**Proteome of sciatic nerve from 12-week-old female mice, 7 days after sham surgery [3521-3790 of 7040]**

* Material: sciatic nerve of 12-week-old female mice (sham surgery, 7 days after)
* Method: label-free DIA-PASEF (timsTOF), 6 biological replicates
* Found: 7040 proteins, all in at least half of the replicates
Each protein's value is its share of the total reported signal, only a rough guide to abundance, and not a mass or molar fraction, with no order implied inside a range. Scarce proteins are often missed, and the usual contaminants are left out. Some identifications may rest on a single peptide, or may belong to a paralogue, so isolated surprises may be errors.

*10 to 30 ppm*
Abcb7 (Iron-sulfur clusters transporter ABCB7, mitochondrial); Abcd2 (ATP-binding cassette sub-family D member 2); Acad11 (Acyl-CoA dehydrogenase family member 11); Acot11 (Acyl-coenzyme A thioesterase 11); Acp6 (Lysophosphatidic acid phosphatase type 6); Acsl5 (Long-chain-fatty-acid--CoA ligase 5); Aif1 (Allograft inflammatory factor 1); Ak5 (Adenylate kinase isoenzyme 5); Anapc1 (Anaphase-promoting complex subunit 1); Ap3s2 (AP-3 complex subunit sigma-2); Apoc1 (Apolipoprotein C-I); Appl2 (DCC-interacting protein 13-beta); Arfgef2 (Brefeldin A-inhibited guanine nucleotide-exchange protein 2).
Arhgap35 (Rho GTPase-activating protein 35); Arhgef12 (Rho guanine nucleotide exchange factor 12); Arrb2 (Beta-arrestin-2); As3mt (Arsenite methyltransferase); Asap2 (Arf-GAP with SH3 domain, ANK repeat and PH domain-containing protein 2); Atxn2 (Ataxin-2); Atxn7l3b (Ataxin-7-like protein 3B); B3glct (Beta-1,3-glucosyltransferase); Bcl2l1 (Bcl-2-like protein 1); Bcs1l (Mitochondrial chaperone BCS1); Bid (BH3-interacting domain death agonist); C1qtnf3 (Complement C1q tumor necrosis factor-related protein 3); C5ar1 (C5a anaphylatoxin chemotactic receptor 1).
Ca5b (Carbonic anhydrase 5B, mitochondrial); Carns1 (Carnosine synthase 1); Cbr4 (3-oxoacyl-[acyl-carrier-protein] reductase); Ccdc43 (Coiled-coil domain-containing protein 43); Cd180 (CD180 antigen); Cdc16 (Cell division cycle protein 16 homolog); Cdc34 (Ubiquitin-conjugating enzyme E2 R1); Cdc37l1 (Hsp90 co-chaperone Cdc37-like 1); Cdk4 (Cyclin-dependent kinase 4); Ciao1 (Probable cytosolic iron-sulfur protein assembly protein CIAO1); Cilp (Cartilage intermediate layer protein 1); Clec2l (C-type lectin domain family 2 member L); Clns1a (Methylosome subunit pICln).
Clptm1l (Lipid scramblase CLPTM1L); Clstn1 (Calsyntenin-1); Cmas (N-acylneuraminate cytidylyltransferase); Cog5 (Conserved oligomeric Golgi complex subunit 5); Colec12 (Collectin-12); Commd4 (COMM domain-containing protein 4); Cpsf1 (Cleavage and polyadenylation specificity factor subunit 1); Csnk1d/Csnk1e (Casein kinase I isoform delta); Ctsl (Procathepsin L); Cyp2f2 (Cytochrome P450 2F2); Cyp51a1 (Lanosterol 14-alpha demethylase); Cytip/Snx27 (Cytohesin-interacting protein); Dennd4c (DENN domain-containing protein 4C).
Derl1 (Derlin-1); Dhcr24 (Delta(24)-sterol reductase); Dhrs3 (Short-chain dehydrogenase/reductase 3); Diablo (Diablo IAP-binding mitochondrial protein); Dmxl2 (DmX-like protein 2); Dnajb2 (DnaJ homolog subfamily B member 2); Dnajb6 (DnaJ homolog subfamily B member 6); Dnajc6/Gak (Auxilin); Drgx/Prrx1/Prrx2/… (Dorsal root ganglia homeobox protein); Ece1 (Endothelin-converting enzyme 1); Eepd1 (Endonuclease/exonuclease/phosphatase family domain-containing protein 1); Eln (Elastin); Elovl5 (Very long chain fatty acid elongase 5).
Elp2 (Elongator complex protein 2); Engase (Cytosolic endo-beta-N-acetylglucosaminidase); Enpp4 (Bis(5'-adenosyl)-triphosphatase enpp4); Erlec1 (Endoplasmic reticulum lectin 1); Evi2b (Protein EVI2B); Exoc8 (Exocyst complex component 8); Exosc8 (Exosome complex component RRP43); Fam114a2 (Protein FAM114A2); Fam3c (Protein FAM3C); Far1 (Fatty acyl-CoA reductase 1); Fbxo3 (F-box only protein 3); Fcer1g (High affinity immunoglobulin epsilon receptor subunit gamma); Fer (Tyrosine-protein kinase Fer).
Fndc3a (Fibronectin type-III domain-containing protein 3A); Galnt1 (Polypeptide N-acetylgalactosaminyltransferase 1); Ggps1 (Geranylgeranyl pyrophosphate synthase); Gnpat (Dihydroxyacetone phosphate acyltransferase); Golga3 (Golgin subfamily A member 3); Gpam (Glycerol-3-phosphate acyltransferase 1, mitochondrial); Gpat3 (Glycerol-3-phosphate acyltransferase 3); Grb10 (Growth factor receptor-bound protein 10); Gtpbp4 (GTP-binding protein 4); H2-Eb1; Hectd3 (E3 ubiquitin-protein ligase HECTD3); Hmgcl (Hydroxymethylglutaryl-CoA lyase, mitochondrial); Hs1bp3 (HCLS1-binding protein 3).
Hspbp1 (Hsp70-binding protein 1); Ift22 (Intraflagellar transport protein 22 homolog); Igf2bp2 (Insulin-like growth factor 2 mRNA-binding protein 2); Igfals (Insulin-like growth factor-binding protein complex acid labile subunit); Inpp4a (Inositol polyphosphate-4-phosphatase type I A); Josd2 (Josephin-2); Jpt1 (Jupiter microtubule associated homolog 1); Jpt2 (Jupiter microtubule associated homolog 2); Katnal1 (Katanin p60 ATPase-containing subunit A-like 1); Lactb (Serine beta-lactamase-like protein LACTB, mitochondrial); Lamtor2 (Ragulator complex protein LAMTOR2); Letmd1 (LETM1 domain-containing protein 1); Lgi2 (Leucine-rich repeat LGI family member 2).
Limd1 (LIM domain-containing protein 1); Lmf2 (Lipase maturation factor 2); Lrba (Lipopolysaccharide-responsive and beige-like anchor protein); Lsm6 (U6 snRNA-associated Sm-like protein LSm6); Macrod1 (ADP-ribose glycohydrolase MACROD1); Magi2 (Membrane-associated guanylate kinase, WW and PDZ domain-containing protein 2); Mark2 (Serine/threonine-protein kinase MARK2); Mcm4 (DNA replication licensing factor MCM4); Mcm6 (DNA replication licensing factor MCM6); Mfn2 (Mitofusin-2); Micu2 (Calcium uptake protein 2, mitochondrial); Mindy2 (Ubiquitin carboxyl-terminal hydrolase MINDY-2); Mon2 (Protein MON2 homolog).
Mospd2 (Motile sperm domain-containing protein 2); Mrpl15 (Large ribosomal subunit protein uL15m); Mrpl40 (Large ribosomal subunit protein mL40); Mrpl45 (Large ribosomal subunit protein mL45); Mrps22 (Small ribosomal subunit protein mS22); Mrps30 (Large ribosomal subunit protein mL65); Mtm1 (Myotubularin); Mtmr12 (Myotubularin-related protein 12); Mtmr6 (Phosphatidylinositol-3,5-bisphosphate 3-phosphatase MTMR6); Mtr (Methionine synthase); Naa25 (N-alpha-acetyltransferase 25, NatB auxiliary subunit); Nadk (NAD kinase); Ncbp1 (Nuclear cap-binding protein subunit 1).
Ncbp3 (Nuclear cap-binding protein subunit 3); Nck2 (Cytoplasmic protein NCK2); Nckap1l (Nck-associated protein 1-like); Nek1 (Serine/threonine-protein kinase Nek1); Nfic (Nuclear factor 1 C-type); Nfkb2 (Nuclear factor NF-kappa-B p100 subunit); Nfu1 (NFU1 iron-sulfur cluster scaffold homolog, mitochondrial); Ngly1 (Peptide-N(4)-(N-acetyl-beta-glucosaminyl)asparagine amidase); Nisch (Nischarin); Nit1 (Deaminated glutathione amidase); Nrbp1 (Nuclear receptor-binding protein); Nrp1 (Neuropilin-1); Ntmt1 (N-terminal Xaa-Pro-Lys N-methyltransferase 1).
Ntn4 (Netrin-4); Nubp1 (Cytosolic Fe-S cluster assembly factor NUBP1); Nudt4 (Diphosphoinositol polyphosphate phosphohydrolase 2); Numb (Protein numb homolog); Numbl (Numb-like protein); Nxn (Nucleoredoxin); Osbpl2 (Oxysterol-binding protein-related protein 2); Osbpl8 (Oxysterol-binding protein-related protein 8); Oxa1l (Mitochondrial inner membrane protein OXA1L); Pals1 (Protein PALS1); Pde6d (Retinal rod rhodopsin-sensitive cGMP 3',5'-cyclic phosphodiesterase subunit delta); Pdk2 ([Pyruvate dehydrogenase (acetyl-transferring)] kinase isozyme 2, mitochondrial); Pdpn (Podoplanin).
Pdpr (Pyruvate dehydrogenase phosphatase regulatory subunit, mitochondrial); Pex14 (Peroxisomal membrane protein PEX14); Pex19 (Peroxisomal biogenesis factor 19); Pggt1b (Geranylgeranyl transferase type-1 subunit beta); Pigs (GPI-anchor transamidase component PIGS); Pigt (GPI-anchor transamidase component PIGT); Pip4p1 (Type 1 phosphatidylinositol 4,5-bisphosphate 4-phosphatase); Pitpnc1 (Cytoplasmic phosphatidylinositol transfer protein 1); Pla2g15 (Lysosomal phospholipase A and acyltransferase); Pla2g4a (Cytosolic phospholipase A2); Pla2g7 (Platelet-activating factor acetylhydrolase); Pmpcb (Mitochondrial-processing peptidase subunit beta); Pofut1 (GDP-fucose protein O-fucosyltransferase 1).
Poglut2 (Protein O-glucosyltransferase 2); Polr2b (DNA-directed RNA polymerase II subunit RPB2); Polr2c (DNA-directed RNA polymerase II subunit RPB3); Ppcs (Phosphopantothenate--cysteine ligase); Ppig (Peptidyl-prolyl cis-trans isomerase G); Ppip5k2 (Inositol hexakisphosphate and diphosphoinositol-pentakisphosphate kinase 2); Pptc7 (Protein phosphatase PTC7 homolog); Prrg3 (Transmembrane gamma-carboxyglutamic acid protein 3); Psme4 (Proteasome activator complex subunit 4); Ptpn13 (Tyrosine-protein phosphatase non-receptor type 13); Ptpn9 (Tyrosine-protein phosphatase non-receptor type 9); Rab2b (Ras-related protein Rab-2B); Rab34 (Ras-related protein Rab-34).
Rab3c (Ras-related protein Rab-3C); Rassf2 (Ras association domain-containing protein 2); Raver1 (Ribonucleoprotein PTB-binding 1); Rbm12 (RNA-binding protein 12); Rbm25 (RNA-binding protein 25); Rbms1/Rbms3 (RNA-binding motif, single-stranded-interacting protein 1); Rdh14 (Retinol dehydrogenase 14); Reep1 (Receptor expression-enhancing protein 1); Reps1/Reps2 (RalBP1-associated Eps domain-containing protein 1); Rfc4 (Replication factor C subunit 4); Rftn1 (Raftlin); Rimoc1 (RAB7A-interacting MON1-CCZ1 complex subunit 1); Rpl32-ps (Putative large ribosomal subunit protein eL32').
S100a16 (Protein S100-A16); Sart3 (Spliceosome associated factor 3, U4/U6 recycling protein); Scamp5 (Secretory carrier-associated membrane protein 5); Scg2 (Secretogranin-2); Scyl1 (N-terminal kinase-like protein); Sdf4 (45 kDa calcium-binding protein); Sdhd (Succinate dehydrogenase [ubiquinone] cytochrome b small subunit, mitochondrial); Sec11c (Signal peptidase complex catalytic subunit SEC11C); Sec14l2 (SEC14-like protein 2); Selenon (Selenoprotein N); Sema7a (Semaphorin-7A); Sephs1 (Selenide, water dikinase 1); Setd3 (Actin-histidine N-methyltransferase).
Sf3b6 (Splicing factor 3B subunit 6); Sfr1 (Swi5-dependent recombination DNA repair protein 1 homolog); Shc4 (SHC-transforming protein 4); Slc12a1/Slc12a2 (Solute carrier family 12 member 1); Slc25a51 (Mitochondrial nicotinamide adenine dinucleotide transporter SLC25A51); Slc6a2 (Sodium-dependent noradrenaline transporter); Smarca2/Smarca4 (SWI/SNF-related matrix-associated actin-dependent regulator of chromatin subfamily A member 2); Smarcb1 (SWI/SNF-related matrix-associated actin-dependent regulator of chromatin subfamily B member 1); Smc2 (Structural maintenance of chromosomes protein 2); Smdt1 (Essential MCU regulator, mitochondrial); Snrnp40 (U5 small nuclear ribonucleoprotein 40 kDa protein); Sos1 (Son of sevenless homolog 1); Spg21 (Maspardin).
Srsf10 (Serine/arginine-rich splicing factor 10); Ssu72 (RNA polymerase II subunit A C-terminal domain phosphatase SSU72); Stambp (STAM-binding protein); Stard5 (StAR-related lipid transfer protein 5); Stk38l (Serine/threonine-protein kinase 38-like); Stmn3 (Stathmin-3); Ston2 (Stonin-2); Stx16 (Syntaxin-16); Stx6 (Syntaxin-6); Surf1 (Surfeit locus protein 1); Svep1 (Sushi, von Willebrand factor type A, EGF and pentraxin domain-containing protein 1); Syn2 (Synapsin-2); Syngr1 (Synaptogyrin-1).
Synj2bp (Synaptojanin-2-binding protein); Synpo (Synaptopodin); Tbc1d22a (TBC1 domain family member 22A); Tbcc (Tubulin-specific chaperone C); Tdrd7 (Tudor domain-containing protein 7); Th (Tyrosine 3-monooxygenase); Them4 (Acyl-coenzyme A thioesterase THEM4); Timm29 (Mitochondrial import inner membrane translocase subunit Tim29); Tmem106b (Transmembrane protein 106B); Tmem263 (Transmembrane protein 263); Tmtc3 (Protein O-mannosyl-transferase TMTC3); Top3b (DNA topoisomerase 3-beta-1); Trappc11 (Trafficking protein particle complex subunit 11).
Trappc12 (Trafficking protein particle complex subunit 12); Trim47 (E3 ubiquitin-protein ligase TRIM47); Trip12 (E3 ubiquitin-protein ligase TRIP12); Ubqln2 (Ubiquilin-2); Uckl1 (Uridine-cytidine kinase-like 1); Ufsp2 (Ufm1-specific protease 2); Use1 (Vesicle transport protein USE1); Usp4 (Ubiquitin carboxyl-terminal hydrolase 4); Usp8 (Ubiquitin carboxyl-terminal hydrolase 8); Vav1 (Proto-oncogene vav); Vcam1 (Vascular cell adhesion protein 1); Vps39 (Vam6/Vps39-like protein); Vps52 (Vacuolar protein sorting-associated protein 52 homolog).
Wdr11 (WD repeat-containing protein 11); Wdr7 (WD repeat-containing protein 7); Wls (Protein wntless homolog); Wwp1 (NEDD4-like E3 ubiquitin-protein ligase WWP1); Yme1l1 (ATP-dependent zinc metalloprotease YME1L1); Zc3h15 (Zinc finger CCCH domain-containing protein 15); Zdhhc20 (Palmitoyltransferase ZDHHC20); Zfr (Zinc finger RNA-binding protein); Znf22 (Zinc finger protein 22); Znfx1 (NFX1-type zinc finger-containing protein 1).